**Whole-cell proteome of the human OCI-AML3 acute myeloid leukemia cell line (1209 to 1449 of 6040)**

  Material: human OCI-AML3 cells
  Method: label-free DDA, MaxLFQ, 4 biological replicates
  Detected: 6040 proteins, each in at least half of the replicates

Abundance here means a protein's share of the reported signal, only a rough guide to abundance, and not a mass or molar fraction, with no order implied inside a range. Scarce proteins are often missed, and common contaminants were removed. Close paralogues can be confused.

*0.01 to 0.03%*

| gene | name |
| --- | --- |
| ABRACL | Costars family protein ABRACL |
| ACP1 | Low molecular weight phosphotyrosine protein phosphatase |
| ACTBL2 | Beta-actin-like protein 2 |
| ADI1 | Acireductone dioxygenase |
| ADNP | Activity-dependent neuroprotector homeobox protein |
| AHCTF1 | Protein ELYS |
| ANKRD44 | Serine/threonine-protein phosphatase 6 regulatory ankyrin repeat subunit B |
| ANXA4 | Annexin A4 |
| AP1M1 | AP-1 complex subunit mu-1 |
| AP2M1 | AP-2 complex subunit mu |
| APAF1 | Apoptotic protease-activating factor 1 |
| ARID1A | AT-rich interactive domain-containing protein 1A |
| ASCC3 | Activating signal cointegrator 1 complex subunit 3 |
| ATAD2 | ATPase family AAA domain-containing protein 2 |
| ATOX1 | Copper transport protein ATOX1 |
| ATP13A1 | Endoplasmic reticulum transmembrane helix translocase |
| ATP5F1D | ATP synthase F(1) complex subunit delta, mitochondrial |
| ATP5MG | ATP synthase F(0) complex subunit g, mitochondrial |
| BCCIP | BRCA2 and CDKN1A-interacting protein |
| BICD2 | Protein bicaudal D homolog 2 |
| BLVRA | Biliverdin reductase A |
| BOD1L1 | Biorientation of chromosomes in cell division protein 1-like 1 |
| BOP1 | Ribosome biogenesis protein BOP1 |
| BPNT1 | 3'(2'),5'-bisphosphate nucleotidase 1 |
| CAB39 | Calcium-binding protein 39 |
| CARS1 | Cysteine--tRNA ligase, cytoplasmic |
| CBS | Cystathionine beta-synthase |
| CCDC47 | PAT complex subunit CCDC47 |
| CD68 | Macrosialin |
| CDC73 | Parafibromin |
| CDK6 | Cyclin-dependent kinase 6 |
| CDV3 | Protein CDV3 homolog |
| CEBPZ | CCAAT/enhancer-binding protein zeta |
| CEP170 | Centrosomal protein of 170 kDa |
| CFD | Complement factor D |
| CHAMP1 | Chromosome alignment-maintaining phosphoprotein 1 |
| CHMP4B | Charged multivesicular body protein 4b |
| CIRBP | Cold-inducible RNA-binding protein |
| CLPB | Mitochondrial disaggregase |
| CLTB | Clathrin light chain B |
| CNN2 | Calponin-2 |
| CNPY2 | Protein canopy homolog 2 |
| COMMD2 | COMM domain-containing protein 2 |
| COPS3 | COP9 signalosome complex subunit 3 |
| COX6C | Cytochrome c oxidase subunit 6C |
| CPPED1 | Serine/threonine-protein phosphatase CPPED1 |
| CRKL | Crk-like protein |
| CRYZ | Quinone oxidoreductase |
| CSNK2B | Casein kinase II subunit beta |
| CSRP1 | Cysteine and glycine-rich protein 1 |
| CUL1 | Cullin-1 |
| CYB5B | Cytochrome b5 type B |
| CZIB | CXXC motif containing zinc binding protein |
| DDX39A | ATP-dependent RNA helicase DDX39A |
| DHCR24 | Delta(24)-sterol reductase |
| DLAT | Dihydrolipoyllysine-residue acetyltransferase component of pyruvate dehydrogenase complex, mitochondrial |
| DNAJC9 | DnaJ homolog subfamily C member 9 |
| DPP7 | Dipeptidyl peptidase 2 |
| DPYSL3 | Dihydropyrimidinase-related protein 3 |
| DYNC1I2 | Cytoplasmic dynein 1 intermediate chain 2 |
| DYNC1LI1 | Cytoplasmic dynein 1 light intermediate chain 1 |
| EBNA1BP2 | Probable rRNA-processing protein EBP2 |
| EIF1AY | Eukaryotic translation initiation factor 1A, Y-chromosomal |
| EIF4G3 | Eukaryotic translation initiation factor 4 gamma 3 |
| ELAC2 | Zinc phosphodiesterase ELAC protein 2 |
| EPHX1 | Epoxide hydrolase 1 |
| ERO1A | ERO1-like protein alpha |
| FLOT2 | Flotillin-2 |
| FMNL1 | Formin-like protein 1 |
| GAPVD1 | GTPase-activating protein and VPS9 domain-containing protein 1 |
| GBF1 | Golgi-specific brefeldin A-resistance guanine nucleotide exchange factor 1 |
| GIGYF2 | GRB10-interacting GYF protein 2 |
| GLS | Glutaminase kidney isoform, mitochondrial |
| GOLGB1 | Golgin subfamily B member 1 |
| GRSF1 | G-rich sequence factor 1 |
| GRWD1 | Glutamate-rich WD repeat-containing protein 1 |
| GSS | Glutathione synthetase |
| GYS1 | Glycogen [starch] synthase, muscle |
| HDHD5 | Haloacid dehalogenase-like hydrolase domain-containing 5 |
| HERC2 | E3 ubiquitin-protein ligase HERC2 |
| HK2 | Hexokinase-2 |
| HMGB3 | High mobility group protein B3 |
| HMOX2 | Heme oxygenase 2 |
| HTATSF1 | 17S U2 SnRNP complex component HTATSF1 |
| IDE | Insulin-degrading enzyme |
| ITGAL | Integrin alpha-L |
| IVD | Isovaleryl-CoA dehydrogenase, mitochondrial |
| KDM1A | Lysine-specific histone demethylase 1A |
| KDM3B | Lysine-specific demethylase 3B |
| KPNA3 | Importin subunit alpha-4 |
| LPCAT1 | Lysophosphatidylcholine acyltransferase 1 |
| LRRC40 | Leucine-rich repeat-containing protein 40 |
| LUC7L3 | Luc7-like protein 3 |
| M6PR | Cation-dependent mannose-6-phosphate receptor |
| MAD1L1 | Mitotic spindle assembly checkpoint protein MAD1 |
| MARCKS | Myristoylated alanine-rich C-kinase substrate |
| MCMBP | Mini-chromosome maintenance complex-binding protein |
| MDN1 | Midasin |
| METAP2 | Methionine aminopeptidase 2 |
| MIA3 | Transport and Golgi organization protein 1 homolog |
| MMS19 | MMS19 nucleotide excision repair protein homolog |
| MRPL37 | Large ribosomal subunit protein mL37 |
| MRTO4 | mRNA turnover protein 4 homolog |
| MSH2 | DNA mismatch repair protein Msh2 |
| MTHFD2 | Bifunctional methylenetetrahydrofolate dehydrogenase/cyclohydrolase, mitochondrial |
| MYBPH | Myosin-binding protein H |
| MYO18A | Unconventional myosin-XVIIIa |
| NAA10 | N-alpha-acetyltransferase 10 |
| NAMPT | Nicotinamide phosphoribosyltransferase |
| NAV3 | Neuron navigator 3 |
| NDUFA4 | Cytochrome c oxidase subunit NDUFA4 |
| NDUFA5 | NADH dehydrogenase [ubiquinone] 1 alpha subcomplex subunit 5 |
| NDUFA8 | NADH dehydrogenase [ubiquinone] 1 alpha subcomplex subunit 8 |
| NDUFV1 | NADH dehydrogenase [ubiquinone] flavoprotein 1, mitochondrial |
| NDUFV3 | NADH dehydrogenase [ubiquinone] flavoprotein 3, mitochondrial |
| NEK7 | Serine/threonine-protein kinase Nek7 |
| NIPBL | Nipped-B-like protein |
| NKRF | NF-kappa-B-repressing factor |
| NPM3 | Nucleoplasmin-3 |
| NSFL1C | NSFL1 cofactor p47 |
| NUCKS1 | Nuclear ubiquitous casein and cyclin-dependent kinase substrate 1 |
| NUP107 | Nuclear pore complex protein Nup107 |
| NUP160 | Nuclear pore complex protein Nup160 |
| NUP62 | Nuclear pore glycoprotein p62 |
| OSBP | Oxysterol-binding protein 1 |
| OSTF1 | Osteoclast-stimulating factor 1 |
| OXSR1 | Serine/threonine-protein kinase OSR1 |
| PAFAH1B1 | Platelet-activating factor acetylhydrolase IB subunit beta |
| PAIP1 | Polyadenylate-binding protein-interacting protein 1 |
| PARVG | Gamma-parvin |
| PDLIM7 | PDZ and LIM domain protein 7 |
| PELP1 | Proline-, glutamic acid- and leucine-rich protein 1 |
| PFDN2 | Prefoldin subunit 2 |
| PFDN6 | Prefoldin subunit 6 |
| PHF5A | PHD finger-like domain-containing protein 5A |
| PHGDH | D-3-phosphoglycerate dehydrogenase |
| PICALM | Phosphatidylinositol-binding clathrin assembly protein |
| PITPNB | Phosphatidylinositol transfer protein beta isoform |
| PKN1 | Serine/threonine-protein kinase N1 |
| PLA2G4A | Cytosolic phospholipase A2 |
| PLOD3 | Multifunctional procollagen lysine hydroxylase and glycosyltransferase LH3 |
| PNPT1 | Polyribonucleotide nucleotidyltransferase 1, mitochondrial |
| POLDIP3 | Polymerase delta-interacting protein 3 |
| POLR1A | DNA-directed RNA polymerase I subunit RPA1 |
| PPP5C | Serine/threonine-protein phosphatase 5 |
| PRDX4 | Peroxiredoxin-4 |
| PRPF3 | U4/U6 small nuclear ribonucleoprotein Prp3 |
| PSMB10 | Proteasome subunit beta type-10 |
| PSMB4 | Proteasome subunit beta type-4 |
| PSMD10 | 26S proteasome non-ATPase regulatory subunit 10 |
| PSMD8 | 26S proteasome non-ATPase regulatory subunit 8 |
| PTPN11 | Tyrosine-protein phosphatase non-receptor type 11 |
| PTPN7 | Tyrosine-protein phosphatase non-receptor type 7 |
| PTRHD1 | Putative peptidyl-tRNA hydrolase PTRHD1 |
| PUM3 | Pumilio homolog 3 |
| PYGB | Glycogen phosphorylase, brain form |
| RAB1B | Ras-related protein Rab-1B |
| RAB3GAP1 | Rab3 GTPase-activating protein catalytic subunit |
| RAB3GAP2 | Rab3 GTPase-activating protein non-catalytic subunit |
| RAC1 | Ras-related C3 botulinum toxin substrate 1 |
| RASGRP2 | RAS guanyl-releasing protein 2 |
| RBM10 | RNA-binding protein 10 |
| RBM28 | RNA-binding protein 28 |
| RBM4 | RNA-binding protein 4 |
| RECQL5 | ATP-dependent DNA helicase Q5 |
| RIF1 | Telomere-associated protein RIF1 |
| RNASEH2B | Ribonuclease H2 subunit B |
| RNF20 | E3 ubiquitin-protein ligase BRE1A |
| RNF40 | E3 ubiquitin-protein ligase BRE1B |
| ROCK1 | Rho-associated protein kinase 1 |
| RPL37A | Ribosomal protein L37a |
| RPS6KA3 | Ribosomal protein S6 kinase alpha-3 |
| RRS1 | Ribosome biogenesis regulatory protein homolog |
| S100A6 | Protein S100-A6 |
| SACM1L | Phosphatidylinositol-3-phosphatase SAC1 |
| SAMM50 | Sorting and assembly machinery component 50 homolog |
| SART3 | Spliceosome associated factor 3, U4/U6 recycling protein |
| SCPEP1 | Retinoid-inducible serine carboxypeptidase |
| SEC24C | Protein transport protein Sec24C |
| SEC24D | Protein transport protein Sec24D |
| SEC63 | Translocation protein SEC63 homolog |
| SEPTIN2 | Septin-2 |
| SERPINB6 | Serpin B6 |
| SH3BP1 | SH3 domain-binding protein 1 |
| SIRPA | Tyrosine-protein phosphatase non-receptor type substrate 1 |
| SLC25A13 | Electrogenic aspartate/glutamate antiporter SLC25A13, mitochondrial |
| SMU1 | WD40 repeat-containing protein SMU1 |
| SNRPB/SNRPN | Small nuclear ribonucleoprotein-associated proteins B and B' |
| SNRPD1 | Small nuclear ribonucleoprotein Sm D1 |
| SNW1 | SNW domain-containing protein 1 |
| SOD2 | Superoxide dismutase [Mn], mitochondrial |
| SPART | Spartin |
| SQOR | Sulfide:quinone oxidoreductase, mitochondrial |
| SRGAP2 | SLIT-ROBO Rho GTPase-activating protein 2 |
| SRPRA | Signal recognition particle receptor subunit alpha |
| SRPRB | Signal recognition particle receptor subunit beta |
| SRSF10 | Serine/arginine-rich splicing factor 10 |
| SRSF11 | Serine/arginine-rich splicing factor 11 |
| SSR4 | Translocon-associated protein subunit delta |
| STING1 | Stimulator of interferon genes protein |
| STK10 | Serine/threonine-protein kinase 10 |
| SUMO1 | Small ubiquitin-related modifier 1 |
| TBL1XR1 | F-box-like/WD repeat-containing protein TBL1XR1 |
| TBL3 | Transducin beta-like protein 3 |
| TFAM | Transcription factor A, mitochondrial |
| TGOLN2 | Trans-Golgi network integral membrane protein 2 |
| TIPRL | TIP41-like protein |
| TKFC | Triokinase/FMN cyclase |
| TMED9 | Transmembrane emp24 domain-containing protein 9 |
| TMEM43 | Transmembrane protein 43 |
| TOMM40 | Mitochondrial import receptor subunit TOM40 homolog |
| TRIP12 | E3 ubiquitin-protein ligase TRIP12 |
| TRIP6 | Thyroid receptor-interacting protein 6 |
| TRRAP | Transformation/transcription domain-associated protein |
| TSFM | Elongation factor Ts, mitochondrial |
| TUBB6 | Tubulin beta-6 chain |
| TUBG1/TUBG2 | Tubulin gamma-1 chain |
| TXLNA | Alpha-taxilin |
| TXNDC12 | Thioredoxin domain-containing protein 12 |
| TXNDC17 | Thioredoxin domain-containing protein 17 |
| UBQLN1 | Ubiquilin-1 |
| UBR5 | E3 ubiquitin-protein ligase UBR5 |
| UBXN1 | UBX domain-containing protein 1 |
| UBXN7 | UBX domain-containing protein 7 |
| UQCRQ | Cytochrome b-c1 complex subunit 8 |
| USP15 | Ubiquitin carboxyl-terminal hydrolase 15 |
| USP24 | Ubiquitin carboxyl-terminal hydrolase 24 |
| USP39 | Ubiquitin carboxyl-terminal hydrolase 39 |
| USP9X | Ubiquitin carboxyl-terminal hydrolase 9X |
| UTP14A | U3 small nucleolar RNA-associated protein 14 homolog A |
| UTP20 | Small subunit processome component 20 homolog |
| WDFY1 | WD repeat and FYVE domain-containing protein 1 |
| WDR12 | Ribosome biogenesis protein WDR12 |
| WDR36 | WD repeat-containing protein 36 |
| WDR82 | WD repeat-containing protein 82 |
| XPOT | Exportin-T |
| YTHDF2 | YTH domain-containing family protein 2 |
| YTHDF3 | YTH domain-containing family protein 3 |
| YY1 | Transcriptional repressor protein YY1 |
| ZC3H15 | Zinc finger CCCH domain-containing protein 15 |
| ZNF638 | Zinc finger protein 638 |